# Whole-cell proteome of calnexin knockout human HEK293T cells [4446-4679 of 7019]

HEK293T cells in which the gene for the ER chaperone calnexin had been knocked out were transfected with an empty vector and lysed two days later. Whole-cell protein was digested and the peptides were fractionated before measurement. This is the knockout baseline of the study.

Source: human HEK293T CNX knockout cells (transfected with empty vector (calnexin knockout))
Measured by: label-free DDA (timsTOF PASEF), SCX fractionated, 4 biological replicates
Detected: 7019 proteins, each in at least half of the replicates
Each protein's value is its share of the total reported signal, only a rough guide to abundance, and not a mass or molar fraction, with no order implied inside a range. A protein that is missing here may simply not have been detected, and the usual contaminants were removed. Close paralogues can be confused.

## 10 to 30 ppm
gene name	description
AATF	Protein AATF
ABT1	Activator of basal transcription 1
ACAP2	Arf-GAP with coiled-coil, ANK repeat and PH domain-containing protein 2
ACSS1	Acetyl-coenzyme A synthetase 2-like, mitochondrial
ADD2	Beta-adducin
AFF4	AF4/FMR2 family member 4
AGO2	Protein argonaute-2
AGPAT1	1-acyl-sn-glycerol-3-phosphate acyltransferase alpha
AGPAT3	1-acyl-sn-glycerol-3-phosphate acyltransferase gamma
AKTIP	AKT-interacting protein
ALG2	Alpha-1,3/1,6-mannosyltransferase ALG2
ALG9	Alpha-1,2-mannosyltransferase ALG9
AP1AR	AP-1 complex-associated regulatory protein
APAF1	Apoptotic protease-activating factor 1
APC	Adenomatous polyposis coli protein
APEX2	DNA-(apurinic or apyrimidinic site) endonuclease 2
ARID1B	AT-rich interactive domain-containing protein 1B
ARID4B	AT-rich interactive domain-containing protein 4B
ARMC5	Armadillo repeat-containing protein 5
ASDURF	ASNSD1 upstream open reading frame protein
ATAT1	Alpha-tubulin N-acetyltransferase 1
ATP2C1	Calcium-transporting ATPase type 2C member 1
ATP6V0A2	V-type proton ATPase 116 kDa subunit a 2
ATXN7	Ataxin-7
BAD	Bcl2-associated agonist of cell death
BAP1	Ubiquitin carboxyl-terminal hydrolase BAP1
BCR	Breakpoint cluster region protein
BLM	RecQ-like DNA helicase BLM
BOD1L1	Biorientation of chromosomes in cell division protein 1-like 1
BORCS6	BLOC-1-related complex subunit 6
BPGM	Bisphosphoglycerate mutase
BRAP	BRCA1-associated protein
C1orf50	Uncharacterized protein C1orf50
C2CD5	C2 domain-containing protein 5
CC2D1B	Coiled-coil and C2 domain-containing protein 1B
CCDC117	Coiled-coil domain-containing protein 117
CCDC8	Coiled-coil domain-containing protein 8
CCDC93	Coiled-coil domain-containing protein 93
CDC34	Ubiquitin-conjugating enzyme E2 R1
CDC37L1	Hsp90 co-chaperone Cdc37-like 1
CDK7	Cyclin-dependent kinase 7
CDYL	Chromodomain Y-like protein
CENPE	Centromere-associated protein E
CEP131	Centrosomal protein of 131 kDa
CHEK1	Serine/threonine-protein kinase Chk1
CIAO3	Cytosolic iron-sulfur assembly component 3
CIT	Citron Rho-interacting kinase
CNIH1	Protein cornichon homolog 1
CNNM3	Metal transporter CNNM3
COA1	Cytochrome c oxidase assembly factor 1 homolog
COQ7	NADPH-dependent 3-demethoxyubiquinone 3-hydroxylase, mitochondrial
CPAP	Centrosomal P4.1-associated protein
CRIP2	Cysteine-rich protein 2
CRMP1	Dihydropyrimidinase-related protein 1
CSNK1A1	Casein kinase I isoform alpha
CTDP1	RNA polymerase II subunit A C-terminal domain phosphatase
CTSA	Lysosomal protective protein
DDX28	Probable ATP-dependent RNA helicase DDX28
DERL1	Derlin-1
DLG3	Disks large homolog 3
DMXL1	DmX-like protein 1
DNAJC19	Mitochondrial import inner membrane translocase subunit TIM14
DNAJC21	DnaJ homolog subfamily C member 21
DOCK6	Dedicator of cytokinesis protein 6
DROSHA	Ribonuclease 3
DTNA	Dystrobrevin alpha
DYNC2I2	Cytoplasmic dynein 2 intermediate chain 2
EBAG9	Receptor-binding cancer antigen expressed on SiSo cells
EFCAB7	EF-hand calcium-binding domain-containing protein 7
ELP4	Elongator complex protein 4
ENTR1	Endosome-associated-trafficking regulator 1
EP400	E1A-binding protein p400
ERGIC3	Endoplasmic reticulum-Golgi intermediate compartment protein 3
ERO1B	ERO1-like protein beta
EXTL3	Exostosin-like 3
EYA4	Protein phosphatase EYA4
FAM169A	Soluble lamin-associated protein of 75 kDa
FAM20B	Glycosaminoglycan xylosylkinase
FANCM	Fanconi anemia group M protein
FBLIM1	Filamin-binding LIM protein 1
FBXO30	F-box only protein 30
FBXO44	F-box only protein 44
FEM1B	Protein fem-1 homolog B
FIGNL1	Fidgetin-like protein 1
FKRP	Ribitol 5-phosphate transferase FKRP
FPGT	Fucose-1-phosphate guanylyltransferase
FSAF1	40S small subunit processome assembly factor 1
FUCA2	Plasma alpha-L-fucosidase
GABPB2	GA-binding protein subunit beta-2
GALNT1	Polypeptide N-acetylgalactosaminyltransferase 1
GATC	Glutamyl-tRNA(Gln) amidotransferase subunit C, mitochondrial
GCC1	GRIP and coiled-coil domain-containing protein 1
GDPGP1	GDP-D-glucose phosphorylase 1
GGPS1	Geranylgeranyl pyrophosphate synthase
GHITM	Growth hormone-inducible transmembrane protein
GPATCH8	G patch domain-containing protein 8
GPCPD1	Glycerophosphocholine phosphodiesterase GPCPD1
GRPEL2	GrpE protein homolog 2, mitochondrial
GTF2H3	General transcription factor IIH subunit 3
HAUS2	HAUS augmin-like complex subunit 2
HIC2	Hypermethylated in cancer 2 protein
HLA-B	HLA class I histocompatibility antigen, B alpha chain
HLCS	Biotin--protein ligase
HMGXB4	HMG domain-containing protein 4
HS2ST1	Heparan sulfate 2-O-sulfotransferase 1
HSCB	Iron-sulfur cluster co-chaperone protein HscB
IGSF3	Immunoglobulin superfamily member 3
INF2	Inverted formin-2
INTS12	Integrator complex subunit 12
IQCB1	IQ calmodulin-binding motif-containing protein 1
ITFG1	T-cell immunomodulatory protein
KDSR	3-ketodihydrosphingosine reductase
KIF5C	Kinesin heavy chain isoform 5C
KIFAP3	Kinesin-associated protein 3
KNSTRN	Small kinetochore-associated protein
LDB1	LIM domain-binding protein 1
LIN28B	Protein lin-28 homolog B
LMAN2L	VIP36-like protein
LUZP1	Leucine zipper protein 1
MALT1	Mucosa-associated lymphoid tissue lymphoma translocation protein 1
MBLAC2	Acyl-coenzyme A thioesterase MBLAC2
MCCC1	Methylcrotonoyl-CoA carboxylase subunit alpha, mitochondrial
MCL1	Induced myeloid leukemia cell differentiation protein Mcl-1
MED12	Mediator of RNA polymerase II transcription subunit 12
MED28	Mediator of RNA polymerase II transcription subunit 28
MED30	Mediator of RNA polymerase II transcription subunit 30
METTL15	12S rRNA N(4)-cytidine methyltransferase METTL15
MPZL1	Myelin protein zero-like protein 1
MRGBP	MRG/MORF4L-binding protein
MRPL42	Large ribosomal subunit protein mL42
MT-ND5	NADH-ubiquinone oxidoreductase chain 5
MXRA7	Matrix-remodeling-associated protein 7
NAGLU	Alpha-N-acetylglucosaminidase
NDUFAF7	Protein arginine methyltransferase NDUFAF7, mitochondrial
NDUFB7	NADH dehydrogenase [ubiquinone] 1 beta subcomplex subunit 7
NDUFS4	NADH dehydrogenase [ubiquinone] iron-sulfur protein 4, mitochondrial
NEK3	Serine/threonine-protein kinase Nek3
NFRKB	Nuclear factor related to kappa-B-binding protein
NKIRAS2	NF-kappa-B inhibitor-interacting Ras-like protein 2
NME3	Nucleoside diphosphate kinase 3
NOL10	Nucleolar protein 10
NOL7	U3 small nucleolar RNA-associated protein NOL7
NOP9	Nucleolar protein 9
NOTCH2	Neurogenic locus notch homolog protein 2
NSMCE1	Non-structural maintenance of chromosomes element 1 homolog
NSRP1	Nuclear speckle splicing regulatory protein 1
NSUN4	5-cytosine rRNA methyltransferase NSUN4
NT5DC3	5'-nucleotidase domain-containing protein 3
NTHL1	Endonuclease III-like protein 1
NUDT16L1	Tudor-interacting repair regulator protein
NUF2	Kinetochore protein Nuf2
NUSAP1	Nucleolar and spindle-associated protein 1
OBSL1	Obscurin-like protein 1
OGFOD2	2-oxoglutarate and iron-dependent oxygenase domain-containing protein 2
OIP5	Protein Mis18-beta
OMA1	Metalloendopeptidase OMA1, mitochondrial
OTULIN	Ubiquitin thioesterase otulin
PACC1	Proton-activated chloride channel
PANK2	Pantothenate kinase 2, mitochondrial
PDK3	[Pyruvate dehydrogenase (acetyl-transferring)] kinase isozyme 3, mitochondrial
PDP1	[Pyruvate dehydrogenase [acetyl-transferring]]-phosphatase 1, mitochondrial
PHACTR4	Phosphatase and actin regulator 4
PHKB	Phosphorylase b kinase regulatory subunit beta
PIAS4	E3 SUMO-protein ligase PIAS4
PIK3C3	Phosphatidylinositol 3-kinase catalytic subunit type 3
PLA2G4A	Cytosolic phospholipase A2
PLCG2	1-phosphatidylinositol 4,5-bisphosphate phosphodiesterase gamma-2
POLR2L	DNA-directed RNA polymerases I, II, and III subunit RPABC5
POLR3H	DNA-directed RNA polymerase III subunit RPC8
PPP6R2	Serine/threonine-protein phosphatase 6 regulatory subunit 2
PTPN12	Tyrosine-protein phosphatase non-receptor type 12
PUM3	Pumilio homolog 3
QPCTL	Glutaminyl-peptide cyclotransferase-like protein
RAB6B	Ras-related protein Rab-6B
RABL6	Rab-like protein 6
RAD1	Cell cycle checkpoint protein RAD1
RADX	RPA-related protein RADX
RALGAPA1	Ral GTPase-activating protein subunit alpha-1
RALGPS2	Ras-specific guanine nucleotide-releasing factor RalGPS2
RBFA	Putative ribosome-binding factor A, mitochondrial
REEP4	Receptor expression-enhancing protein 4
RIOK3	Serine/threonine-protein kinase RIO3
RIPOR1	Rho family-interacting cell polarization regulator 1
RMND5A	E3 ubiquitin-protein transferase RMND5A
RPL36AL/RPL36A	Ribosomal protein eL42-like
RPP25	Ribonuclease P protein subunit p25
SAFB2	Scaffold attachment factor B2
SCFD2	Sec1 family domain-containing protein 2
SEC22A	Vesicle-trafficking protein SEC22a
SENP8	Sentrin-specific protease 8
SHPRH	E3 ubiquitin-protein ligase SHPRH
SIL1	Nucleotide exchange factor SIL1
SIRT2	NAD-dependent protein deacetylase sirtuin-2
SIRT6	NAD-dependent protein deacylase sirtuin-6
SKA1	SKA complex subunit 1
SMYD3	Histone-lysine N-methyltransferase SMYD3
SNX18	Sorting nexin-18
SPG7	Mitochondrial inner membrane m-AAA protease component paraplegin
SRBD1	S1 RNA-binding domain-containing protein 1
STAU2	Double-stranded RNA-binding protein Staufen homolog 2
SYNRG	Synergin gamma
TADA1	Transcriptional adapter 1
TANGO6	Transport and Golgi organization protein 6 homolog
TAOK1	Serine/threonine-protein kinase TAO1
TARBP2	RISC-loading complex subunit TARBP2
TBC1D24	TBC1 domain family member 24
TBCEL	Tubulin-specific chaperone cofactor E-like protein
TBL1X	F-box-like/WD repeat-containing protein TBL1X
TBP	TATA-box-binding protein
TCF25	Ribosome quality control complex subunit TCF25
TMED3	Transmembrane emp24 domain-containing protein 3
TOR3A	Torsin-3A
TRADD	Tumor necrosis factor receptor type 1-associated DEATH domain protein
TRAPPC2B/TRAPPC2	Trafficking protein particle complex subunit 2B
TRIM23	E3 ubiquitin-protein ligase TRIM23
TRIM27	Zinc finger protein RFP
TSEN2	tRNA-splicing endonuclease subunit Sen2
TSEN54	tRNA-splicing endonuclease subunit Sen54
TUT4	Terminal uridylyltransferase 4
UBAP1	Ubiquitin-associated protein 1
UXT	Protein UXT
VGLL4	Transcription cofactor vestigial-like protein 4
VPS35L	VPS35 endosomal protein-sorting factor-like
VWA8	von Willebrand factor A domain-containing protein 8
WDR37	WD repeat-containing protein 37
WDR47	WD repeat-containing protein 47
WDR62	WD repeat-containing protein 62
YBEY	Endoribonuclease YbeY
ZBTB33	Transcriptional regulator Kaiso
ZFP36L2	mRNA decay activator protein ZFP36L2
ZFYVE1	Zinc finger FYVE domain-containing protein 1
ZNF592	Zinc finger protein 592
ZNF593	Zinc finger protein 593
ZNHIT6	Box C/D snoRNA protein 1